## 3-Hydroxybenzyl alcohol

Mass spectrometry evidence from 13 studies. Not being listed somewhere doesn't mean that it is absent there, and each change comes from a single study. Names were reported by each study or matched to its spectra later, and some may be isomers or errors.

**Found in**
blood serum (Homo sapiens)	2 studies
urine (Homo sapiens)	2 studies
feces (Homo sapiens)	2 studies
blood serum (Mus musculus)	2 studies
urine (Mus musculus with Anaerostipes sp.)	1 study
urine (Mus musculus with Citrobacter portucalensis)	1 study
hypothalamus (Mus musculus)	1 study
olfactory bulb (Mus musculus)	1 study
thalamus (Mus musculus)	1 study
basal ganglia (Mus musculus)	1 study
liver (Mus musculus)	1 study
hypothalamus neurons (Mus musculus)	1 study

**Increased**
16 weeks vs 3 weeks old [cerebellum of male and female C57BL/6NCrl mice]: 2.2-fold (n=16)